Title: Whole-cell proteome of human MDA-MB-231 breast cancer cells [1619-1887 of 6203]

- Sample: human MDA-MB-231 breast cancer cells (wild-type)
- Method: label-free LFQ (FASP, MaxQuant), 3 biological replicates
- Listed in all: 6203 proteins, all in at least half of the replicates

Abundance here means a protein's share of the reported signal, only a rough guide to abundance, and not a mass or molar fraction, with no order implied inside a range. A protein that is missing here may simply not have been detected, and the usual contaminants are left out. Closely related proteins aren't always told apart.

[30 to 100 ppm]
symbol	accession	protein name
ABHD10	Q9NUJ1	Palmitoyl-protein thioesterase ABHD10, mitochondrial
ABHD16A	O95870	Phosphatidylserine lipase ABHD16A
ABRACL	Q9P1F3	Costars family protein ABRACL
ACAD9	Q9H845	Complex I assembly factor ACAD9, mitochondrial
ACSL5	Q9ULC5	Long-chain-fatty-acid--CoA ligase 5
ACY1	Q03154	Aminoacylase-1
ADPGK	Q9BRR6	ADP-dependent glucokinase
ADRM1	Q16186	Proteasomal ubiquitin receptor ADRM1
AFDN	P55196	Afadin
AHCTF1	Q8WYP5	Protein ELYS
ALDH16A1	Q8IZ83	Aldehyde dehydrogenase family 16 member A1
ALG2	Q9H553	Alpha-1,3/1,6-mannosyltransferase ALG2
ANAPC7	Q9UJX3	Anaphase-promoting complex subunit 7
ANKFY1	Q9P2R3	Rabankyrin-5
AP1G1	O43747	AP-1 complex subunit gamma-1
APEH	P13798	Acylamino-acid-releasing enzyme
APP	P05067	Amyloid-beta precursor protein
ARHGEF1	Q92888	Rho guanine nucleotide exchange factor 1
ARL2	P36404	ADP-ribosylation factor-like protein 2
ARMC6	Q6NXE6	Armadillo repeat-containing protein 6
ARPC1A	Q92747	Actin-related protein 2/3 complex subunit 1A
ATP6V1E1	P36543	V-type proton ATPase subunit E 1
ATP6V1G1	O75348	V-type proton ATPase subunit G 1
BAG3	O95817	BAG family molecular chaperone regulator 3
BAX	Q07812	Apoptosis regulator BAX
BAZ1A	Q9NRL2	Bromodomain adjacent to zinc finger domain protein 1A
BAZ1B	Q9UIG0	Tyrosine-protein kinase BAZ1B
BIN1	O00499	Myc box-dependent-interacting protein 1
BOLA2	Q9H3K6	BolA-like protein 2
BZW2	Q9Y6E2	eIF5-mimic protein 1
C8orf82	Q6P1X6	UPF0598 protein C8orf82
CBR3	O75828	Carbonyl reductase [NADPH] 3
CBX5	P45973	Chromobox protein homolog 5
CCNB1	P14635	G2/mitotic-specific cyclin-B1
CDC42BPB	Q9Y5S2	Serine/threonine-protein kinase MRCK beta
CDK11B	P21127	Cyclin-dependent kinase 11B
CELF1	Q92879	CUGBP Elav-like family member 1
CGAS	Q8N884	Cyclic GMP-AMP synthase
CHMP3	Q9Y3E7	Charged multivesicular body protein 3
CHORDC1	Q9UHD1	Cysteine and histidine-rich domain-containing protein 1
CIRBP	Q14011	Cold-inducible RNA-binding protein
CKB	P12277	Creatine kinase B-type
CLPTM1	O96005	Putative lipid scramblase CLPTM1
CNPY3	Q9BT09	Protein canopy homolog 3
COASY	Q13057	Bifunctional coenzyme A synthase
CORO7	P57737	Coronin-7
COX7A2	P14406	Cytochrome c oxidase subunit 7A2, mitochondrial
CPSF3	Q9UKF6	Cleavage and polyadenylation specificity factor subunit 3
CSNK2A2	P19784	Casein kinase II subunit alpha'
CUL4A	Q13619	Cullin-4A
DAP3	P51398	Small ribosomal subunit protein mS29
DCTD	P32321	Deoxycytidylate deaminase
DDAH2	O95865	Putative hydrolase DDAH2
DDX19A/DDX19B	Q9NUU7	ATP-dependent RNA helicase DDX19A
DDX39A	O00148	ATP-dependent RNA helicase DDX39A
DEGS1	O15121	Sphingolipid delta(4)-desaturase DES1
DENR	O43583	Density-regulated protein
DHX29	Q7Z478	ATP-dependent RNA helicase DHX29
DLG1	Q12959	Disks large homolog 1
DPP9	Q86TI2	Dipeptidyl peptidase 9
DRG2	P55039	Developmentally-regulated GTP-binding protein 2
DSP	P15924	Desmoplakin
DYNC1LI2	O43237	Cytoplasmic dynein 1 light intermediate chain 2
DYNLRB1	Q9NP97	Dynein light chain roadblock-type 1
EBNA1BP2	Q99848	Probable rRNA-processing protein EBP2
ECH1	Q13011	Delta(3,5)-Delta(2,4)-dienoyl-CoA isomerase, mitochondrial
EIF2AK2	P19525	Interferon-induced, double-stranded RNA-activated protein kinase
EIF3J	O75822	Eukaryotic translation initiation factor 3 subunit J
ELP1	O95163	Elongator complex protein 1
ENPP1	P22413	Ectonucleotide pyrophosphatase/phosphodiesterase family member 1
EPS15	P42566	Epidermal growth factor receptor substrate 15
EXOC1	Q9NV70	Exocyst complex component 1
EXOC4	Q96A65	Exocyst complex component 4
EXOC7	Q9UPT5	Exocyst complex component 7
EXOSC6	Q5RKV6	Exosome complex component MTR3
FAH	P16930	Fumarylacetoacetase
FAM91A1	Q658Y4	Protein FAM91A1
FAM98B	Q52LJ0	Protein FAM98B
FMNL1	O95466	Formin-like protein 1
GALNT2	Q10471	Polypeptide N-acetylgalactosaminyltransferase 2
GATD3	P0DPI2	Glutamine amidotransferase-like class 1 domain-containing protein 3, mitochondrial
GFM1	Q96RP9	Elongation factor G, mitochondrial
GNA13	Q14344	Guanine nucleotide-binding protein subunit alpha-13
GNL1	P36915	Guanine nucleotide-binding protein-like 1
GOLGA2	Q08379	Golgin subfamily A member 2
GOLGB1	Q14789	Golgin subfamily B member 1
GORASP2	Q9H8Y8	Golgi reassembly-stacking protein 2
GRSF1	Q12849	G-rich sequence factor 1
GRWD1	Q9BQ67	Glutamate-rich WD repeat-containing protein 1
GSK3A	P49840	Glycogen synthase kinase-3 alpha
GSTK1	Q9Y2Q3	Glutathione S-transferase kappa 1
GTF2F1	P35269	General transcription factor IIF subunit 1
H1-0	P07305	Histone H1.0
H3BN98	H3BN98	40S ribosomal protein S15a
HAT1	O14929	Histone acetyltransferase type B catalytic subunit
HCCS	P53701	Holocytochrome c-type synthase
HDHD5	Q9BXW7	Haloacid dehalogenase-like hydrolase domain-containing 5
HEXB	P07686	Beta-hexosaminidase subunit beta
HK2	P52789	Hexokinase-2
HMGN4/HMGN2	O00479	High mobility group nucleosome-binding domain-containing protein 4
HYI	Q5T013	Putative hydroxypyruvate isomerase
IFRD2	Q12894	Interferon-related developmental regulator 2
IL6ST	P40189	Interleukin-6 receptor subunit beta
IPO11	Q9UI26	Importin-11
ITCH	Q96J02	E3 ubiquitin-protein ligase Itchy homolog
ITGAV	P06756	Integrin alpha-V
JAK1	P23458	Tyrosine-protein kinase JAK1
KIF2C	Q99661	Kinesin-like protein KIF2C
KRR1	Q13601	KRR1 small subunit processome component homolog
LACTB2	Q53H82	Endoribonuclease LACTB2
LARP4B	Q92615	La-related protein 4B
LARP7	Q4G0J3	La-related protein 7
LIMCH1	Q9UPQ0	LIM and calponin homology domains-containing protein 1
LIMS1	P48059	LIM and senescent cell antigen-like-containing domain protein 1
LIN7C	Q9NUP9	Protein lin-7 homolog C
LSM2	Q9Y333	U6 snRNA-associated Sm-like protein LSm2
MAD2L1	Q13257	Mitotic spindle assembly checkpoint protein MAD2A
MAOA	P21397	Amine oxidase [flavin-containing] A
MAP1LC3B/MAP1LC3B2	Q9GZQ8	Microtubule-associated protein 1 light chain 3 beta
MAP2K1	Q02750	Dual specificity mitogen-activated protein kinase kinase 1
MAP2K3	P46734	Dual specificity mitogen-activated protein kinase kinase 3
MAP4K4	O95819	Mitogen-activated protein kinase kinase kinase kinase 4
MAP7D1	Q3KQU3	MAP7 domain-containing protein 1
MBNL1	Q9NR56	Muscleblind-like protein 1
MCCC2	Q9HCC0	Methylcrotonoyl-CoA carboxylase beta chain, mitochondrial
MGST3	O14880	Glutathione S-transferase 3, mitochondrial
MOB1A	Q9H8S9	MOB kinase activator 1A
MRPL15	Q9P015	Large ribosomal subunit protein uL15m
MRPL23	Q16540	Large ribosomal subunit protein uL23m
MRPL37	Q9BZE1	Large ribosomal subunit protein mL37
MRPL38	Q96DV4	Large ribosomal subunit protein mL38
MRPL39	Q9NYK5	Large ribosomal subunit protein mL39
MRPS27	Q92552	Small ribosomal subunit protein mS27
MYCBP	Q99417	c-Myc-binding protein
NCAPH	Q15003	Condensin complex subunit 2
NDRG3	Q9UGV2	Protein NDRG3
NDUFA5	Q16718	NADH dehydrogenase [ubiquinone] 1 alpha subcomplex subunit 5
NDUFA8	P51970	NADH dehydrogenase [ubiquinone] 1 alpha subcomplex subunit 8
NDUFAF2	Q8N183	NADH dehydrogenase [ubiquinone] 1 alpha subcomplex assembly factor 2
NDUFB10	O96000	NADH dehydrogenase [ubiquinone] 1 beta subcomplex subunit 10
NECTIN2	Q92692	Nectin-2
NHERF1	O14745	Na(+)/H(+) exchange regulatory cofactor NHE-RF1
NHERF2	Q15599	Na(+)/H(+) exchange regulatory cofactor NHE-RF2
NIFK	Q9BYG3	MKI67 FHA domain-interacting nucleolar phosphoprotein
NIPSNAP2	O75323	Protein NipSnap homolog 2
NLN	Q9BYT8	Neurolysin, mitochondrial
NOC4L	Q9BVI4	Nucleolar complex protein 4 homolog
NOL6	Q9H6R4	Nucleolar protein 6
NUDT21	O43809	Cleavage and polyadenylation specificity factor subunit 5
NUFIP2	Q7Z417	FMR1-interacting protein NUFIP2
NUP160	Q12769	Nuclear pore complex protein Nup160
NUP54	Q7Z3B4	Nucleoporin p54
OCIAD1	Q9NX40	OCIA domain-containing protein 1
OGT	O15294	UDP-N-acetylglucosamine--peptide N-acetylglucosaminyltransferase 110 kDa subunit
OSBPL3	Q9H4L5	Oxysterol-binding protein-related protein 3
OSBPL8	Q9BZF1	Oxysterol-binding protein-related protein 8
OSGEP	Q9NPF4	tRNA N6-adenosine threonylcarbamoyltransferase
PBDC1	Q9BVG4	Protein PBDC1
PCNP	Q8WW12	PEST proteolytic signal-containing nuclear protein
PDCD10	Q9BUL8	Programmed cell death protein 10
PDS5B	Q9NTI5	Sister chromatid cohesion protein PDS5 homolog B
PELO	Q9BRX2	Protein pelota homolog
PHPT1	Q9NRX4	14 kDa phosphohistidine phosphatase
PI4K2A	Q9BTU6	Phosphatidylinositol 4-kinase type 2-alpha
PIN1	Q13526	Peptidyl-prolyl cis-trans isomerase NIMA-interacting 1
PKN2	Q16513	Serine/threonine-protein kinase N2
PLAU	P00749	Urokinase-type plasminogen activator
PLAUR	Q03405	Urokinase plasminogen activator surface receptor
PLCB3	Q01970	1-phosphatidylinositol 4,5-bisphosphate phosphodiesterase beta-3
PLIN2	Q99541	Perilipin-2
PLXNA1	Q9UIW2	Plexin-A1
PMPCB	O75439	Mitochondrial-processing peptidase subunit beta
PNPO	Q9NVS9	Pyridoxine-5'-phosphate oxidase
PNPT1	Q8TCS8	Polyribonucleotide nucleotidyltransferase 1, mitochondrial
POFUT2	Q9Y2G5	GDP-fucose protein O-fucosyltransferase 2
POLDIP3	Q9BY77	Polymerase delta-interacting protein 3
POLR1C	O15160	DNA-directed RNA polymerases I and III subunit RPAC1
POTEE	Q6S8J3	POTE ankyrin domain family member E
PPCS	Q9HAB8	Phosphopantothenate--cysteine ligase
PPIH	O43447	Peptidyl-prolyl cis-trans isomerase H
PPM1F	P49593	Protein phosphatase 1F
PPP1CC	P36873	Serine/threonine-protein phosphatase PP1-gamma catalytic subunit
PPP1R18	Q6NYC8	Phostensin
PPP1R7	Q15435	Protein phosphatase 1 regulatory subunit 7
PRKAA1	Q13131	5'-AMP-activated protein kinase catalytic subunit alpha-1
PRKCA	P17252	Protein kinase C alpha type
PSMD10	O75832	26S proteasome non-ATPase regulatory subunit 10
PSMD9	O00233	26S proteasome non-ATPase regulatory subunit 9
PTCD3	Q96EY7	Small ribosomal subunit protein mS39
PTGR1	Q14914	Prostaglandin reductase 1
PTPN12	Q05209	Tyrosine-protein phosphatase non-receptor type 12
PUM1	Q14671	Pumilio homolog 1
RAB13	P51153	Ras-related protein Rab-13
RAB18	Q9NP72	Ras-related protein Rab-18
RAB3GAP1	Q15042	Rab3 GTPase-activating protein catalytic subunit
RABGAP1	Q9Y3P9	Rab GTPase-activating protein 1
RABGGTA	Q92696	Geranylgeranyl transferase type-2 subunit alpha
RABIF	P47224	Guanine nucleotide exchange factor MSS4
RAI14	Q9P0K7	Ankycorbin
RALA	P11233	Ras-related protein Ral-A
RAVER1	Q8IY67	Ribonucleoprotein PTB-binding 1
RBM12	Q9NTZ6	RNA-binding protein 12
RBM28	Q9NW13	RNA-binding protein 28
RDH14	Q9HBH5	Retinol dehydrogenase 14
RHOG	P84095	Rho-related GTP-binding protein RhoG
ROCK2	O75116	Rho-associated protein kinase 2
RPA3	P35244	Replication protein A 14 kDa subunit
RPF2	Q9H7B2	Ribosome production factor 2 homolog
RPRD1B	Q9NQG5	Regulation of nuclear pre-mRNA domain-containing protein 1B
RRM2	P31350	Ribonucleoside-diphosphate reductase subunit M2
RRP9	O43818	U3 small nucleolar RNA-interacting protein 2
S100A16	Q96FQ6	Protein S100-A16
SAMHD1	Q9Y3Z3	Deoxynucleoside triphosphate triphosphohydrolase SAMHD1
SART1	O43290	U4/U6.U5 tri-snRNP-associated protein 1
SEC23IP	Q9Y6Y8	SEC23-interacting protein
SEC62	Q99442	Translocation protein SEC62
SEPTIN10	Q9P0V9	Septin-10
SLC25A12	O75746	Electrogenic aspartate/glutamate antiporter SLC25A12, mitochondrial
SLC39A14	Q15043	Metal cation symporter ZIP14
SMAP	O00193	Small acidic protein
SMARCC1	Q92922	SWI/SNF complex subunit SMARCC1
SMPD4	Q9NXE4	Sphingomyelin phosphodiesterase 4
SNRNP40	Q96DI7	U5 small nuclear ribonucleoprotein 40 kDa protein
SNRPC	P09234	U1 small nuclear ribonucleoprotein C
SNRPD1	P62314	Small nuclear ribonucleoprotein Sm D1
SNX9	Q9Y5X1	Sorting nexin-9
SON	P18583	Protein SON
SQOR	Q9Y6N5	Sulfide:quinone oxidoreductase, mitochondrial
SRSF5	Q13243	Serine/arginine-rich splicing factor 5
STK24	Q9Y6E0	Serine/threonine-protein kinase 24
STRN3	Q13033	Striatin-3
STUB1	Q9UNE7	E3 ubiquitin-protein ligase CHIP
STX12	Q86Y82	Syntaxin-12
STX7	O15400	Syntaxin-7
STXBP1	P61764	Syntaxin-binding protein 1
STXBP2	Q15833	Syntaxin-binding protein 2
SUCLA2	Q9P2R7	Succinate--CoA ligase [ADP-forming] subunit beta, mitochondrial
SUCLG1	P53597	Succinate--CoA ligase [ADP/GDP-forming] subunit alpha, mitochondrial
SUPT6H	Q7KZ85	Transcription elongation factor SPT6
SYMPK	Q92797	Symplekin
TCEA1	P23193	Transcription elongation factor A protein 1
THOC2	Q8NI27	THO complex subunit 2
TIAL1	Q01085	Nucleolysin TIAR
TIMM13	Q9Y5L4	Mitochondrial import inner membrane translocase subunit Tim13
TMED5	Q9Y3A6	Transmembrane emp24 domain-containing protein 5
TNIP1	Q15025	TNFAIP3-interacting protein 1
TPD52	P55327	Tumor protein D52
TRIO	O75962	Triple functional domain protein
TRIP11	Q15643	Thyroid receptor-interacting protein 11
TSG101	Q99816	Tumor susceptibility gene 101 protein
TST	Q16762	Thiosulfate sulfurtransferase
TTN	Q8WZ42	Titin
TUBG1/TUBG2	P23258	Tubulin gamma-1 chain
UBE2C	O00762	Ubiquitin-conjugating enzyme E2 C
UBE2D3/UBE2D2	P61077	Ubiquitin-conjugating enzyme E2 D3
UBE2K	P61086	Ubiquitin-conjugating enzyme E2 K
UBE2O	Q9C0C9	(E3-independent) E2 ubiquitin-conjugating enzyme
UBE3C	Q15386	Ubiquitin-protein ligase E3C
UBXN1	Q04323	UBX domain-containing protein 1
UFL1	O94874	E3 UFM1-protein ligase 1
UQCRH	P07919	Cytochrome b-c1 complex subunit 6, mitochondrial
USP39	Q53GS9	Ubiquitin carboxyl-terminal hydrolase 39
VTA1	Q9NP79	Vacuolar protein sorting-associated protein VTA1 homolog
WASHC4	Q2M389	WASH complex subunit 4
WDR77	Q9BQA1	Methylosome protein WDR77
YKT6	O15498	Synaptobrevin homolog YKT6
ZC3H15	Q8WU90	Zinc finger CCCH domain-containing protein 15
ZNF207	O43670	BUB3-interacting and GLEBS motif-containing protein ZNF207
ZW10	O43264	Centromere/kinetochore protein zw10 homolog